Protein content of Trypanosoma cruzi Sylvio X10 metacyclic trypomastigotes (rows 1–214 of 3222)

Metacyclic trypomastigotes are the non-dividing, infective forms that arise in the insect hindgut and enter the mammalian host. They were obtained from 12-day stationary epimastigote cultures of the TcI strain Sylvio X10. They were then purified on DEAE-Sephadex, which retains the remaining epimastigotes.

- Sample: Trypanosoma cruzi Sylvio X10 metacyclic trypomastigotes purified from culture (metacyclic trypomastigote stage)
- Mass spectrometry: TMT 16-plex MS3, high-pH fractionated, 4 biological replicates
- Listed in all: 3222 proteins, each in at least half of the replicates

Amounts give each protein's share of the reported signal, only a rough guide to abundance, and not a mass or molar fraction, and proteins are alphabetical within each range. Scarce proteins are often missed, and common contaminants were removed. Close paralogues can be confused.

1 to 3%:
- Tubulin beta chain (C3747_133g40)
- Tubulin alpha chain (Q26973)

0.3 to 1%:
- Alcohol dehydrogenase (A0A2S1JL29)
- Putative glutamamyl carboxypeptidase (C3747_229g36)
- Putative heat shock 70 kDa protein, mitochondrial (C3747_28g90)
- Tyrosine aminotransferase (C4B63_101g1)
- Paraflagellar rod protein 2 (C4B63_10g287)
- Putative heat shock protein 70 (Hsp70) (C4B63_137g41)
- Glyceraldehyde-3-phosphate dehydrogenase (C4B63_18g232)
- Putative paraflagellar rod component (C4B63_1g39)
- Phosphoglycerate kinase (C4B63_22g312)
- Arginine kinase (C4B63_26g278)
- Aconitate hydratase (C4B63_4g324)
- Paraflagellar rod protein 2 (C4B63_55g34)
- Glutamate dehydrogenase (C4B63_57g131)
- ATP synthase subunit alpha, mitochondrial (C4B63_91g37)
- Plasma membrane ATPase (C4B63_97g36)
- Tr-type G domain-containing protein (ECC02_011813)
- Elongation factor 1-alpha (EF-1alpha)
- Chaperonin HSP60, mitochondrial, putative (MOQ_003716)
- Pyruvate, phosphate dikinase (ppdk2)
- Mitochondrial outer membrane protein porin (Tc00.1047053509129.10)
- STOP axonemal protein (Tc00.1047053511903.190)
- 6-phosphogluconate dehydrogenase, decarboxylating (TCDM_00158)
- Clathrin heavy chain (TCDM_03193)
- phosphopyruvate hydratase (TCDM_04067)
- AAA+ ATPase domain-containing protein (TCDM_04102)
- Cytoskeleton-associated protein CAP5.5 (TCDM_05540)
- Dynein heavy chain (TCDM_06634)
- ATP synthase subunit beta (TCDM_08090)
- Glucose-regulated protein 78 (TCDM_08367)

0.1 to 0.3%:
- Prolyl endopeptidase (A0A2R4KLT3)
- Phosphodiesterase (A0A6B7FNM3)
- Thiol transferase Tc52 (A0SZK3)
- Actin (act)
- RNA helicase (C3747_117g71)
- Putative aspartate aminotransferase (C3747_11g364)
- Paralyzed flagella protein 16 (C3747_133g46)
- Putative ribonucleoprotein p18, mitochondrial (C3747_176g64)
- Putative ADP-ribosylation factor (C3747_192g29)
- Putative heat shock protein 110 (C3747_228g14)
- Histone H2A (C3747_259g100)
- Putative rieske iron-sulfur protein, mitochondrial (C3747_268g7)
- DNA polymerase (C3747_31g69)
- Putative oxidoreductase (C3747_47g242)
- leucine--tRNA ligase (C3747_48g83)
- Putative heat shock protein 70 (Hsp70) (C3747_4g59)
- Cytochrome oxidase subunit VII (C3747_93g51)
- Putative calpain cysteine peptidase (C3747_9g251)
- Putative intraflagellar transport protein 172 (C4B63_102g74)
- Calreticulin (C4B63_104g78)
- Succinate dehydrogenase flavoprotein subunit (C4B63_10g402)
- urocanate hydratase (C4B63_11g40)
- Succinate--CoA ligase (C4B63_11g8)
- Putative paraflagellar rod component par4 (C4B63_128g42)
- Major vault protein (C4B63_128g44)
- Putative dynein heavy chain (C4B63_133g41)
- Cytochrome c peroxidase, mitochondrial (C4B63_135g21)
- Ubiquitin-ribosomal protein eL40 fusion protein (C4B63_138g29)
- Putative elongation factor 2 (C4B63_13g157)
- Fructose-bisphosphate aldolase (C4B63_13g270)
- Putative NADP-dependent alcohol hydrogenase (C4B63_145g28)
- Paraflagellar rod component (C4B63_14g155)
- Trypanothione reductase (C4B63_14g241)
- Paraflagellar rod component (C4B63_14g68)
- Putative NADH-dependent fumarate reductase (C4B63_15g18)
- Kinesin-like protein (C4B63_16g330)
- Aminopeptidase (C4B63_170g15)
- Putative dynein heavy chain (C4B63_175g20)
- Aurora kinase (C4B63_17g221)
- T-complex protein 1 subunit epsilon (C4B63_17g90)
- Putative L-threonine 3-dehydrogenase (C4B63_18g2)
- Putative AAA ATPase (C4B63_192g3)
- Uncharacterized protein (C4B63_19g11)
- Isocitrate dehydrogenase (C4B63_19g185)
- Putative 2-oxoglutarate dehydrogenase subunit (C4B63_19g275)
- Aldo/keto reductase (C4B63_207g13)
- Delta-1-pyrroline-5-carboxylate synthase (C4B63_20g153)
- Putative D-isomer specific 2-hydroxyacid dehydrogenase-protein (C4B63_20g6)
- Putative nucleoside phosphorylase (C4B63_21g56)
- Putative calpain-like cysteine peptidase (C4B63_22g161)
- Putative calpain cysteine peptidase (C4B63_22g163)
- fumarate hydratase (C4B63_23g130)
- Putative ATP-dependent DEAD/H RNA helicase (C4B63_23g275)
- Glucose-6-phosphate isomerase (C4B63_248g14)
- Flagellar Member 3 (C4B63_24g197)
- PH domain-containing protein (C4B63_251g12)
- Phosphodiesterase (C4B63_26g201)
- thioredoxin-dependent peroxiredoxin (C4B63_26g257)
- Putative retrotransposon hot spot (RHS) protein (C4B63_289g10)
- Malic enzyme (C4B63_28g106)
- Putative I/6 autoantigen (C4B63_293g4)
- Putative trans-sialidase, Group II (C4B63_29g223)
- Prostaglandin F2alpha synthase (C4B63_2g185)
- non-specific serine/threonine protein kinase (C4B63_2g309)
- OSM3-like kinesin (C4B63_2g433)
- EF-hand domain-containing protein (C4B63_2g437)
- T-complex protein 1 subunit eta (C4B63_2g690)
- Putative Gim5A protein (C4B63_2g702)
- Histone H2B (C4B63_303g6)
- Putative trans-sialidase, Group II (C4B63_305g1)
- Glucose-6-phosphate 1-dehydrogenase (C4B63_306g12)
- Cystathionine beta-synthase (C4B63_30g131)
- Electron transfer flavoprotein subunit alpha (C4B63_30g145)
- Putative multidrug resistance protein E (C4B63_328g10)
- Transketolase (C4B63_32g236)
- Calpain-like cysteine peptidase (C4B63_32g46)
- Flagellar calcium-binding 24 kDa protein (C4B63_35g78)
- Putative thimet oligopeptidase (C4B63_37g366)
- Uncharacterized protein (C4B63_39g359)
- Putative mitochondrial processing peptidase, beta subunit (C4B63_3g1101)
- threonine--tRNA ligase (C4B63_3g1104)
- oxoglutarate dehydrogenase (succinyl-transferring) (C4B63_40g18)
- Flagellum attachment zone protein 2 (C4B63_41g229)
- Putative trans-sialidase, Group II (C4B63_41g277)
- Uncharacterized protein (C4B63_42g196)
- Putative ras-related protein RAB1A (C4B63_45g134)
- Multifunctional fusion protein (C4B63_47g111)
- Malate dehydrogenase (C4B63_47g34)
- Putative trans-sialidase, Group II (C4B63_49g216)
- Citrate synthase (C4B63_4g184)
- proline--tRNA ligase (C4B63_4g258)
- Kinesin-like protein (C4B63_4g422)
- Uncharacterized protein (C4B63_4g98)
- Uncharacterized protein (C4B63_4g99)
- DNA/RNA-binding protein Alba-like domain-containing protein (C4B63_51g844c)
- Putative calpain-like cysteine peptidase (C4B63_52g312c)
- Prohibitin (C4B63_55g174)
- Uncharacterized protein (C4B63_55g56)
- Flagellar Member 1 (C4B63_57g120)
- Succinate--CoA ligase (C4B63_57g98)
- Protein disulfide-isomerase (C4B63_63g12)
- phosphoglycerate mutase (2,3-diphosphoglycerate-independent) (C4B63_63g46)
- Putative P27 protein (C4B63_6g537)
- serine--tRNA ligase (C4B63_70g63)
- Putative 14-3-3 protein 2 (C4B63_70g95)
- Uncharacterized protein (C4B63_72g84)
- Putative cytoskeleton associated protein (C4B63_76g22)
- Putative amidinotransferase (C4B63_7g313)
- Glyceraldehyde-3-phosphate dehydrogenase (C4B63_81g63)
- Putative trifunctional enzyme alpha subunit, mitochondrial-like protein (C4B63_8g301)
- Glutathione peroxidase (C4B63_8g485)
- protein disulfide-isomerase (C4B63_8g508)
- Putative cysteine synthase (C4B63_90g46)
- Pyruvate dehydrogenase E1 component subunit alpha (C4B63_97g19)
- NADH-cytochrome b5 reductase (C4B63_9g494)
- Calmodulin (CALA2)
- Kinetoplastid membrane protein 11 (KMP-11)
- Polyadenylate-binding protein (MOQ_004370)
- Epsilon tubulin, putative (MOQ_008090)
- thioredoxin-dependent peroxiredoxin (mpx)
- Heat shock-like 85 kDa protein (P06660)
- 25 kDa elongation factor 1-beta (P34827)
- Surface glycoprotein (Q08661)
- Purine nucleoside phosphorylase (Q7YWE5)
- Adenosylhomocysteinase (SAHH)
- Ubiquitin-conjugating enzyme-like, putative (Tc00.1047053503999.50)
- P25-alpha (Tc00.1047053504199.20)
- High mobility group protein, putative (Tc00.1047053504431.64)
- Histone H3, putative (Tc00.1047053505931.40)
- Histidine ammonia-lyase (Tc00.1047053506247.220)
- Eukaryotic translation initiation factor 5A (Tc00.1047053506925.120)
- Peptidyl-prolyl cis-trans isomerase (Tc00.1047053506925.300)
- Probable eukaryotic initiation factor 4A (Tc00.1047053506959.30)
- phosphoenolpyruvate carboxykinase (ATP) (Tc00.1047053508441.20)
- Protein kinase A catalytic subunit isoform 1, putative (Tc00.1047053508461.310)
- Cytochrome c oxidase subunit V, putative (Tc00.1047053508503.20)
- Basal body component (Tc00.1047053510285.80)
- 2-amino-3-ketobutyrate coenzyme A ligase, putative (Tc00.1047053511899.40)
- Cystathione gamma lyase (TCDM_00169)
- Dynamin (TCDM_00247)
- Enoyl-CoA hydratase (TCDM_00259)
- Pyruvate kinase (TCDM_00417)
- fumarate hydratase (TCDM_00874)
- Vesicle-fusing ATPase (TCDM_00969)
- Dynein heavy chain (TCDM_01279)
- Carboxypeptidase (TCDM_01553)
- Heat shock protein (TCDM_01572)
- Uncharacterized protein (TCDM_02058)
- Calmodulin (TCDM_02086)
- Kinesin (TCDM_02122)
- Elongation factor Tu (TCDM_02373)
- Dynein heavy chain (TCDM_02480)
- AMP-activated protein kinase glycogen-binding domain-containing protein (TCDM_02643)
- T-complex protein 1 subunit alpha (TCDM_02683)
- Dihydrolipoyl dehydrogenase (TCDM_02689)
- Glutamate dehydrogenase (TCDM_03103)
- Flagellum targeting protein kharon1 (TCDM_03483)
- Carnitine/choline acetyltransferase (TCDM_04302)
- Uncharacterized protein (TCDM_04319)
- Phosphotransferase (TCDM_04644)
- asparagine--tRNA ligase (TCDM_04713)
- Cytochrome c oxidase subunit IV (TCDM_05015)
- ATP-dependent zinc metallopeptidase (TCDM_05053)
- Dynein heavy chain (TCDM_05201)
- Uncharacterized protein (TCDM_05339)
- Peptidase M20/M25/M40 (TCDM_06069)
- 2-hydroxy-3-oxopropionate reductase (TCDM_06272)
- Acyl-CoA dehydrogenase (TCDM_06407)
- C2 domain-containing protein (TCDM_06709)
- Flagellar attachment zone protein 1 (TCDM_07343)
- Cilia- and flagella-associated protein 52 (TCDM_07459)
- Isocitrate dehydrogenase (TCDM_07659)
- Regulatory subunit of protein kinase a-like protein (TCDM_07745)
- acireductone dioxygenase (Fe(2+)-requiring) (TCDM_08011)
- Transaldolase (TCDM_08056)
- cytochrome-b5 reductase (TCDM_08466)
- Adenylosuccinate synthetase (TCDM_08690)
- ATP-dependent Clp protease subunit (TCDM_09350)
- Hydroxymethylglutaryl-coenzyme A synthase N-terminal domain-containing protein (TCDM_09531)
- Uncharacterized protein (TCDM_09783)
- C2 domain-containing protein (TCDM_11424)
- Fatty acyl CoA synthetase (TCDM_11993)
- Tryparedoxin (TPNI)

Tubulins and two paraflagellar rod protein 2 entries lead the list, along with a dynein heavy chain and other flagellar and axonemal components. This reflects the long free flagellum of this motile form. Group II trans-sialidases, the family that includes the metacyclic surface glycoproteins, already appear among the abundant proteins.